## RCJMB04_9m1 – Lysine--tRNA ligase in Gallus gallus

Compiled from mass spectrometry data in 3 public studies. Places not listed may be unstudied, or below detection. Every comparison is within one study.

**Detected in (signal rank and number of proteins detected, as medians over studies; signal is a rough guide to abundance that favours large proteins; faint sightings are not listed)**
- embryonic fibroblasts — no. 130 of 2300 (1 study)
- chondrogenic micromass culture — no. 250 of 5900 (1 study)
- breast muscle — no. 390 of 1300 (1 study)

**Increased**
- chondrogenic micromass cultures from chicken embryonic limb bud chondroprogenitor cells; day 15 vs day 1 of chondrogenic culture: 1.6× (n=3)